# Proteins eluted from used hemodialysis filter membranes of human patients with end-stage kidney disease (1 to 260 of 1041)

During hemodialysis, a patient's blood passes through a dialyzer made of hollow polysulfone-based fibres, and plasma proteins and blood cells stick to the membrane surface. After routine sessions in patients with end-stage kidney disease, the used filters were rinsed with saline to clear most of the remaining blood. Adsorbed proteins were then stripped off with a chaotropic buffer and identified by label-free shotgun mass spectrometry. The eluates come from different patients and dialysis sessions, and from both helixone and classical polysulfone membranes.

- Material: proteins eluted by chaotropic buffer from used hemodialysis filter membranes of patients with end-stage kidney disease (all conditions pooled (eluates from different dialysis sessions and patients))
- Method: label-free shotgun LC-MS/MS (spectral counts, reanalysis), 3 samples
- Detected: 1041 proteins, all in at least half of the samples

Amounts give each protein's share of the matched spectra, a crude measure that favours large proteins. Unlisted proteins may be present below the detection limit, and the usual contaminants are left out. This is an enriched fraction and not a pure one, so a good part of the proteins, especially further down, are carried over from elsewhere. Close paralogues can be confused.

Rank,Gene name,Protein name,Share (ppm),Seen in,Usual location
1,HBB,Hemoglobin subunit beta,36000,3/3,
2,ALB,Albumin,34000,3/3,secreted
3,HBA1,Hemoglobin subunit alpha,29000,3/3,
4,C3,Complement C3,26000,3/3,secreted and cell surface
5,MYH9,Myosin-9,23000,3/3,cytoplasm and cytoskeleton
6,SPTA1,"Spectrin alpha chain, erythrocytic 1",19000,3/3,cytoplasm and cytoskeleton
7,APOB,Apolipoprotein B-100,18000,3/3,cytoplasm and secreted
8,FLNA,Filamin-A,17000,3/3,cytoplasm and cell cortex
9,SPTB,"Spectrin beta chain, erythrocytic",17000,3/3,cytoplasm and cytoskeleton
10,TLN1,Talin-1,16000,3/3,cell projection and ruffle membrane
11,A2M,Alpha-2-macroglobulin,10000,3/3,secreted
12,FGA,Fibrinogen alpha chain,9400,3/3,secreted
13,ACTN1,Alpha-actinin-1,8200,3/3,cytoplasm and cytoskeleton
14,C4A,Complement C4-A,7800,3/3,secreted and synapse
15,VCL,Vinculin,7700,3/3,cell membrane and cell junction
16,ACTB,"Actin, cytoplasmic 1",7700,3/3,cytoplasm and cytoskeleton
17,FN1,Fibronectin,7600,3/3,secreted and extracellular space
18,FGB,Fibrinogen beta chain,7600,3/3,secreted
19,TF,Serotransferrin,6800,3/3,secreted
20,MASP1,Mannan-binding lectin serine protease 1,6800,3/3,secreted
21,CA1,Carbonic anhydrase 1,6500,3/3,cytoplasm
22,FCN2,Ficolin-2,6300,3/3,secreted
23,ANK1,Ankyrin-1,6000,3/3,cytoplasm and cytoskeleton
24,CFH,Complement factor H,5800,3/3,secreted
25,P0DOX5,Immunoglobulin gamma-1 heavy chain,5800,3/3,secreted and cell membrane
26,APOA1,Apolipoprotein A-I,5700,3/3,secreted
27,THBS1,Thrombospondin-1,5400,3/3,secreted and cell surface
28,CAT,Catalase,5200,3/3,peroxisome
29,FGG,Fibrinogen gamma chain,5200,3/3,secreted
30,C5,Complement C5,5100,3/3,secreted and target cell membrane
31,APOA4,Apolipoprotein A-IV,5100,3/3,secreted
32,VIM,Vimentin,4600,3/3,cytoplasm and cytoskeleton
33,ITGA2B,Integrin alpha-IIb,4500,3/3,membrane
34,CP,Ceruloplasmin,4500,3/3,secreted
35,SERPINA1,Alpha-1-antitrypsin,4400,3/3,secreted and endoplasmic reticulum
36,CLU,Clusterin,4200,3/3,secreted and cytoplasm
37,HP,Haptoglobin,4000,3/3,secreted
38,MSN,Moesin,3900,3/3,cell membrane and cytoplasm
39,PRDX2,Peroxiredoxin-2,3800,3/3,cytoplasm
40,TPM4,Tropomyosin alpha-4 chain,3700,3/3,cytoplasm and cytoskeleton
41,CA2,Carbonic anhydrase 2,3600,3/3,cytoplasm and cell membrane
42,SLC4A1,Band 3 anion transport protein,3500,3/3,cell membrane and basolateral cell membrane
43,ITIH4,Inter-alpha-trypsin inhibitor heavy chain H4,3500,3/3,secreted
44,LTF,Lactotransferrin,3500,3/3,secreted and cytoplasmic granule
45,HPX,Hemopexin,3500,3/3,secreted
46,GSN,Gelsolin,3500,3/3,cytoplasm and cytoskeleton
47,MMRN1,Multimerin-1,3400,3/3,secreted
48,EPB41,Protein 4.1,3400,3/3,cytoplasm and cytoskeleton
49,APOE,Apolipoprotein E,3300,3/3,secreted and extracellular space
50,MPO,Myeloperoxidase,3300,3/3,lysosome
51,SERPINC1,Antithrombin-III,3200,3/3,secreted and extracellular space
52,P0DOX7,Immunoglobulin kappa light chain,3200,3/3,secreted and cell membrane
53,IGHM,Immunoglobulin heavy constant mu,3200,3/3,secreted and cell membrane
54,VCP,Transitional endoplasmic reticulum ATPase,3100,3/3,cytoplasm and cytosol
55,F13A1,Coagulation factor XIII A chain,3100,3/3,cytoplasm and secreted
56,HBD,Hemoglobin subunit delta,3000,3/3,
57,FERMT3,Fermitin family homolog 3,3000,3/3,cell projection and podosome
58,HSP90AA1,Heat shock protein HSP 90-alpha,3000,3/3,nucleus and cytoplasm
59,ITGB3,Integrin beta-3,2900,3/3,cell membrane and cell projection
60,ACTN4,Alpha-actinin-4,2900,3/3,nucleus and cytoplasm
61,CALR,Calreticulin,2800,3/3,endoplasmic reticulum and cytoplasm
62,HSPA5,Endoplasmic reticulum chaperone BiP,2800,3/3,endoplasmic reticulum and melanosome
63,HSPA8,Heat shock cognate 71 kDa protein,2700,3/3,cytoplasm and melanosome
64,PKM,Pyruvate kinase PKM,2700,3/3,cytoplasm and nucleus
65,WDR1,WD repeat-containing protein 1,2700,3/3,cytoplasm and cytoskeleton
66,LCP1,Plastin-2,2700,3/3,cytoplasm and cytoskeleton
67,MASP2,Mannan-binding lectin serine protease 2,2600,3/3,secreted
68,PDIA3,Protein disulfide-isomerase A3,2600,3/3,endoplasmic reticulum and melanosome
69,TUBA1B,Tubulin alpha-1B chain,2500,3/3,cytoplasm and cytoskeleton
70,TUBB,Tubulin beta chain,2500,3/3,cytoplasm and cytoskeleton
71,TKT,Transketolase,2500,3/3,
72,ALDOA,Fructose-bisphosphate aldolase A,2500,3/3,cytoplasm and myofibril
73,IGHA1,Immunoglobulin heavy constant alpha 1,2400,3/3,secreted and cell membrane
74,CFB,Complement factor B,2400,3/3,secreted and cell surface
75,GAPDH,Glyceraldehyde-3-phosphate dehydrogenase,2400,3/3,cytoplasm and cytosol
76,LMNB1,Lamin-B1,2300,3/3,nucleus
77,ITIH2,Inter-alpha-trypsin inhibitor heavy chain H2,2300,3/3,secreted
78,PRDX6,Peroxiredoxin-6,2300,3/3,cytoplasm and lysosome
79,GC,Vitamin D-binding protein,2300,3/3,secreted
80,CLTC,Clathrin heavy chain 1,2300,3/3,cytoplasmic vesicle membrane and membrane
81,RBP4,Retinol-binding protein 4,2200,3/3,secreted
82,VWF,von Willebrand factor,2200,3/3,secreted and extracellular space
83,BLVRB,Flavin reductase (NADPH),2200,3/3,cytoplasm
84,P4HB,Protein disulfide-isomerase,2200,3/3,endoplasmic reticulum and melanosome
85,CALD1,Caldesmon,2200,3/3,cytoplasm and cytoskeleton
86,HSPG2,Basement membrane-specific heparan sulfate proteoglycan core protein,2200,2/3,secreted and extracellular space
87,IGHG3,Immunoglobulin heavy constant gamma 3,2100,3/3,secreted and cell membrane
88,C4BPA,C4b-binding protein alpha chain,2100,3/3,secreted
89,ITIH1,Inter-alpha-trypsin inhibitor heavy chain H1,2100,3/3,secreted
90,ENO1,Alpha-enolase,2100,3/3,cytoplasm and cell membrane
91,C9,Complement component C9,2000,3/3,secreted and target cell membrane
92,CCT8,T-complex protein 1 subunit theta,2000,3/3,cytoplasm and cytoskeleton
93,YWHAZ,14-3-3 protein zeta/delta,2000,3/3,cytoplasm and melanosome
94,TUBB1,Tubulin beta-1 chain,1900,3/3,cytoplasm and cytoskeleton
95,CANX,Calnexin,1900,3/3,endoplasmic reticulum and mitochondrion
96,PNP,Purine nucleoside phosphorylase,1900,3/3,cytoplasm
97,PARVB,Beta-parvin,1900,3/3,cell junction and focal adhesion
98,HSP90B1,Endoplasmin,1800,3/3,endoplasmic reticulum and sarcoplasmic reticulum lumen
99,CAST,Calpastatin,1800,3/3,
100,SERPING1,Plasma protease C1 inhibitor,1800,3/3,secreted
101,SPTBN1,"Spectrin beta chain, non-erythrocytic 1",1800,3/3,cytoplasm and cytoskeleton
102,KNG1,Kininogen-1,1800,3/3,secreted and extracellular space
103,S100A9,Protein S100-A9,1800,3/3,secreted and cytoplasm
104,GPI,Glucose-6-phosphate isomerase,1800,3/3,cytoplasm and secreted
105,CAP1,Adenylyl cyclase-associated protein 1,1700,3/3,cell membrane
106,ACLY,ATP-citrate synthase,1700,3/3,cytoplasm and cytosol
107,HBG2,Hemoglobin subunit gamma-2,1700,3/3,
108,CAVIN2,Caveolae-associated protein 2,1700,3/3,cytoplasm and cytosol
109,YWHAE,14-3-3 protein epsilon,1700,3/3,nucleus and cytoplasm
110,GDI2,Rab GDP dissociation inhibitor beta,1600,3/3,cytoplasm and membrane
111,ORM1,Alpha-1-acid glycoprotein 1,1600,3/3,secreted
112,APEH,Acylamino-acid-releasing enzyme,1600,3/3,cytoplasm
113,EPB42,Protein 4.2,1600,3/3,cell membrane and cytoplasm
114,IGHG4,Immunoglobulin heavy constant gamma 4,1600,3/3,secreted and cell membrane
115,SERPINB1,Leukocyte elastase inhibitor,1600,3/3,secreted and cytoplasm
116,ATP2A3,Sarcoplasmic/endoplasmic reticulum calcium ATPase 3,1600,3/3,nucleus and endoplasmic reticulum
117,AMBP,Protein AMBP,1600,3/3,secreted and endoplasmic reticulum
118,ITGAM,Integrin alpha-M,1600,3/3,cell membrane and membrane raft
119,TPI1,Triosephosphate isomerase,1600,3/3,cytoplasm
120,SELENBP1,Methanethiol oxidase,1500,3/3,nucleus and cytoplasm
121,APOC3,Apolipoprotein C-III,1500,3/3,secreted
122,BPGM,Bisphosphoglycerate mutase,1500,3/3,
123,PLEC,Plectin,1500,2/3,cytoplasm and cytoskeleton
124,FCN3,Ficolin-3,1500,3/3,secreted
125,ZYX,Zyxin,1500,3/3,cytoplasm and cytoskeleton
126,LOXL1,Lysyl oxidase homolog 1,1500,3/3,secreted and extracellular space
127,ANXA1,Annexin A1,1500,3/3,nucleus and cytoplasm
128,SERPINA3,Alpha-1-antichymotrypsin,1500,3/3,secreted
129,MYL12A,Myosin regulatory light chain 12A,1500,3/3,
130,DMTN,Dematin,1500,3/3,cytoplasm and cytosol
131,PRDX1,Peroxiredoxin-1,1500,3/3,cytoplasm and melanosome
132,PECAM1,Platelet endothelial cell adhesion molecule,1500,3/3,cell membrane and membrane raft
133,PLG,Plasminogen,1500,3/3,secreted
134,CAPZB,F-actin-capping protein subunit beta,1400,3/3,cytoplasm and cytoskeleton
135,STOM,Stomatin,1400,3/3,cell membrane and cytoplasm
136,MYL6,Myosin light polypeptide 6,1400,3/3,
137,TTR,Transthyretin,1400,3/3,secreted and cytoplasm
138,CFHR5,Complement factor H-related protein 5,1400,3/3,secreted
139,ALDH1A1,Aldehyde dehydrogenase 1A1,1400,3/3,cytoplasm and cytosol
140,PGK1,Phosphoglycerate kinase 1,1400,3/3,cytoplasm and cytosol
141,F5,Coagulation factor V,1400,3/3,secreted
142,FLOT2,Flotillin-2,1400,3/3,cell membrane and membrane
143,PSME1,Proteasome activator complex subunit 1,1400,3/3,
144,DIAPH1,Protein diaphanous homolog 1,1400,3/3,cell membrane and cell projection
145,C7,Complement component C7,1400,3/3,secreted and target cell membrane
146,USP14,Ubiquitin carboxyl-terminal hydrolase 14,1400,3/3,cytoplasm and cell membrane
147,STIP1,Stress-induced-phosphoprotein 1,1400,3/3,cytoplasm and nucleus
148,APOH,Beta-2-glycoprotein 1,1400,3/3,secreted
149,FLOT1,Flotillin-1,1300,3/3,cell membrane and endosome
150,RAP1B,Ras-related protein Rap-1b,1300,3/3,cell membrane and cytoplasm
151,CAPN1,Calpain-1 catalytic subunit,1300,3/3,cytoplasm and cell membrane
152,VTN,Vitronectin,1300,3/3,secreted and extracellular space
153,AZGP1,Zinc-alpha-2-glycoprotein,1300,3/3,secreted
154,NSFL1C,NSFL1 cofactor p47,1300,3/3,nucleus and Golgi
155,RAB11B,Ras-related protein Rab-11B,1300,3/3,recycling endosome membrane and cytoplasmic vesicle
156,G6PD,Glucose-6-phosphate 1-dehydrogenase,1300,3/3,cytoplasm and cytosol
157,TPM3,Tropomyosin alpha-3 chain,1300,3/3,cytoplasm and cytoskeleton
158,ADD1,Alpha-adducin,1300,3/3,cytoplasm and cytoskeleton
159,ATP5F1B,"ATP synthase F(1) complex subunit beta, mitochondrial",1200,3/3,mitochondrion
160,CFL1,Cofilin-1,1200,3/3,nucleus and cytoplasm
161,C6,Complement component C6,1200,3/3,secreted and target cell membrane
162,HRG,Histidine-rich glycoprotein,1200,3/3,secreted
163,USP5,Ubiquitin carboxyl-terminal hydrolase 5,1200,3/3,cytoplasm and stress granule
164,MMP9,Matrix metalloproteinase-9,1200,3/3,secreted and extracellular space
165,CTTN,Src substrate cortactin,1200,3/3,cytoplasm and cytoskeleton
166,TGM2,Protein-glutamine gamma-glutamyltransferase 2,1200,3/3,cytoplasm and cytosol
167,ARPC2,Actin-related protein 2/3 complex subunit 2,1200,3/3,cytoplasm and cytoskeleton
168,S100A8,Protein S100-A8,1200,3/3,secreted and cytoplasm
169,ARHGDIB,Rho GDP-dissociation inhibitor 2,1200,3/3,cytoplasm and cytosol
170,NEXN,Nexilin,1100,3/3,cytoplasm and cytoskeleton
171,CA3,Carbonic anhydrase 3,1100,3/3,cytoplasm
172,CALM1,Calmodulin-1,1100,3/3,cytoplasm and cytoskeleton
173,CCT2,T-complex protein 1 subunit beta,1100,3/3,cytoplasm
174,LTBP1,Latent-transforming growth factor beta-binding protein 1,1100,3/3,secreted and extracellular space
175,DBNL,Drebrin-like protein,1100,3/3,cytoplasm and cytoskeleton
176,EIF5A,Eukaryotic translation initiation factor 5A-1,1100,3/3,cytoplasm and nucleus
177,ITGA6,Integrin alpha-6,1100,3/3,cell membrane
178,TALDO1,Transaldolase,1100,3/3,nucleus and cytoplasm
179,PROS1,Vitamin K-dependent protein S,1100,3/3,secreted
180,LTA4H,Leukotriene A-4 hydrolase,1100,3/3,cytoplasm
181,BIN2,Bridging integrator 2,1100,3/3,cytoplasm and cell projection
182,ACTR3,Actin-related protein 3,1100,3/3,cytoplasm and cytoskeleton
183,TPP2,Tripeptidyl-peptidase 2,1100,3/3,cytoplasm and nucleus
184,PDLIM1,PDZ and LIM domain protein 1,1100,3/3,cytoplasm and cytoskeleton
185,SERPIND1,Heparin cofactor 2,1100,3/3,
186,DDI2,Protein DDI1 homolog 2,1100,3/3,cytoplasm and cytosol
187,ANXA6,Annexin A6,1100,3/3,cytoplasm and melanosome
188,AHCY,Adenosylhomocysteinase,1100,3/3,cytoplasm and melanosome
189,IQGAP2,Ras GTPase-activating-like protein IQGAP2,1100,3/3,
190,SPTAN1,"Spectrin alpha chain, non-erythrocytic 1",1100,3/3,cytoplasm and cytoskeleton
191,ACTR2,Actin-related protein 2,1000,3/3,cytoplasm and cytoskeleton
192,LDHB,L-lactate dehydrogenase B chain,1000,3/3,cytoplasm and mitochondrion
193,TCP1,T-complex protein 1 subunit alpha,1000,3/3,cytoplasm and cytosol
194,F2,Prothrombin,1000,3/3,secreted and extracellular space
195,P0DOX8,Immunoglobulin lambda-1 light chain,1000,3/3,secreted and cell membrane
196,ANXA3,Annexin A3,1000,3/3,
197,C1R,Complement C1r subcomponent,1000,3/3,secreted and cell surface
198,PFN1,Profilin-1,1000,3/3,cytoplasm and cytoskeleton
199,CFP,Properdin,1000,3/3,secreted
200,PGD,"6-phosphogluconate dehydrogenase, decarboxylating",1000,3/3,cytoplasm
201,CCT5,T-complex protein 1 subunit epsilon,1000,3/3,cytoplasm and cytoskeleton
202,ROCK2,Rho-associated protein kinase 2,1000,3/3,cytoplasm and cell membrane
203,SOD1,Superoxide dismutase [Cu-Zn],990,3/3,cytoplasm and nucleus
204,ITGB1,Integrin beta-1,990,3/3,cell membrane and cell projection
205,AHSG,Alpha-2-HS-glycoprotein,980,3/3,secreted
206,AFM,Afamin,980,3/3,secreted
207,HSPA1A,Heat shock 70 kDa protein 1A,970,3/3,cytoplasm and nucleus
208,SNCA,Alpha-synuclein,970,3/3,cytoplasm and membrane
209,RNH1,Ribonuclease inhibitor,960,3/3,cytoplasm and nucleus
210,PARK7,Parkinson disease protein 7,960,3/3,cell membrane and cytoplasm
211,PGAM1,Phosphoglycerate mutase 1,960,3/3,
212,PON1,Serum paraoxonase/arylesterase 1,950,3/3,secreted and extracellular space
213,SERPINA5,Plasma serine protease inhibitor,950,3/3,secreted and extracellular space
214,VASP,Vasodilator-stimulated phosphoprotein,940,3/3,cytoplasm and cytoskeleton
215,CORO1A,Coronin-1A,930,3/3,cytoplasm and cytoskeleton
216,SERPINF2,Alpha-2-antiplasmin,930,3/3,secreted
217,ILK,Scaffold protein ILK,930,3/3,cell junction and focal adhesion
218,ADD2,Beta-adducin,930,3/3,cytoplasm and cytoskeleton
219,CFD,Complement factor D,900,3/3,secreted
220,IGLC2,Immunoglobulin lambda constant 2,900,3/3,secreted and cell membrane
221,SEPTIN6,Septin-6,900,3/3,cytoplasm and cytoskeleton
222,CCT6A,T-complex protein 1 subunit zeta,900,3/3,cytoplasm
223,BASP1,Brain acid soluble protein 1,890,3/3,cell membrane and cell projection
224,GSTP1,Glutathione S-transferase P,890,3/3,cytoplasm and mitochondrion
225,PRKCSH,Glucosidase 2 subunit beta,890,3/3,endoplasmic reticulum
226,ALAD,Delta-aminolevulinic acid dehydratase,890,3/3,cytoplasm and cytosol
227,ITIH3,Inter-alpha-trypsin inhibitor heavy chain H3,870,3/3,secreted
228,UBE2O,(E3-independent) E2 ubiquitin-conjugating enzyme,860,3/3,cytoplasm and nucleus
229,PKLR,Pyruvate kinase PKLR,860,3/3,
230,CST3,Cystatin-C,860,2/3,secreted
231,APCS,Serum amyloid P-component,860,3/3,secreted
232,TPM1,Tropomyosin alpha-1 chain,860,3/3,cytoplasm and cytoskeleton
233,EHD1,EH domain-containing protein 1,850,3/3,recycling endosome membrane and early endosome membrane
234,HK1,Hexokinase-1,850,3/3,mitochondrion and cytoplasm
235,PLEK,Pleckstrin,850,3/3,
236,ORM2,Alpha-1-acid glycoprotein 2,850,3/3,secreted
237,HSPD1,"60 kDa heat shock protein, mitochondrial",840,3/3,mitochondrion
238,CLIC1,Chloride intracellular channel protein 1,840,3/3,nucleus and cytoplasm
239,MAPRE2,Microtubule-associated protein RP/EB family member 2,840,3/3,cytoplasm and cytoskeleton
240,PIP4K2A,Phosphatidylinositol 5-phosphate 4-kinase type-2 alpha,840,3/3,cell membrane and nucleus
241,YWHAB,14-3-3 protein beta/alpha,830,3/3,cytoplasm and melanosome
242,PYGL,"Glycogen phosphorylase, liver form",830,3/3,cytoplasm and cytosol
243,PTPRJ,Receptor-type tyrosine-protein phosphatase eta,820,3/3,cell membrane and cell projection
244,IGHG2,Immunoglobulin heavy constant gamma 2,820,3/3,secreted and cell membrane
245,IGFBP2,Insulin-like growth factor-binding protein 2,810,2/3,secreted
246,DBN1,Drebrin,810,3/3,cytoplasm and cell projection
247,CAMP,Cathelicidin antimicrobial peptide,810,3/3,secreted and vesicle
248,RAB1A,Ras-related protein Rab-1A,810,3/3,Golgi and endoplasmic reticulum
249,IQGAP1,Ras GTPase-activating-like protein IQGAP1,800,3/3,cell membrane and nucleus
250,CORO1C,Coronin-1C,800,3/3,cell membrane and cell projection
251,HNRNPK,Heterogeneous nuclear ribonucleoprotein K,800,3/3,cytoplasm and nucleus
252,UBA1,Ubiquitin-like modifier-activating enzyme 1,800,3/3,cytoplasm and mitochondrion
253,CCT3,T-complex protein 1 subunit gamma,790,3/3,cytoplasm
254,C1S,Complement C1s subcomponent,790,3/3,secreted and cell surface
255,UBA52,Ubiquitin-ribosomal protein eL40 fusion protein,790,3/3,cytoplasm and nucleus
256,SRC,Proto-oncogene tyrosine-protein kinase Src,790,3/3,cell membrane and mitochondrion
257,CCT7,T-complex protein 1 subunit eta,780,3/3,cytoplasm
258,HSPA4,Heat shock 70 kDa protein 4,780,3/3,cytoplasm
259,A1BG,Alpha-1B-glycoprotein,780,3/3,secreted
260,C8A,Complement component C8 alpha chain,780,3/3,secreted and target cell membrane

Plasma proteins are prominent, including albumin, complement C3, C4 and C5, apolipoproteins, fibrinogen chains and alpha-2-macroglobulin. Red-cell proteins (hemoglobin, erythrocytic spectrins, ankyrin-1, band 3, carbonic anhydrase 1) and platelet proteins (talin-1, filamin-A, integrin alpha-IIb, multimerin-1, thrombospondin-1) also rank high, with hemoglobin beta highest of all. This suggests that residual blood or cells adhering to the fibres remain despite rinsing. Ficolin-2 and mannan-binding lectin serine protease 1 rank unusually high relative to their plasma levels, consistent with lectin-pathway complement proteins accumulating on the synthetic surface. Values are each protein's share of spectral counts, not absolute amounts.